**Clostridioides difficile terD4 – Tellurium resistance protein terD4**

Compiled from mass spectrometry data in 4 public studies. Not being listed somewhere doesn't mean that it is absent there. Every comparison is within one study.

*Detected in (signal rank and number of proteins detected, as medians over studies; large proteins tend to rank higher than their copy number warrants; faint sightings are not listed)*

  cultured cells	#370 of 1600 (3 studies, 260 to 640)
  cultured cells (Clostridioides difficile with Agathobacter rectalis)	#570 of 1700 (1 study)

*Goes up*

  spores of Clostridioides difficile 630 vs vegetative cells of Clostridioides difficile 630 grown in culture; spores vs vegetative cells: 2.1x (n=3)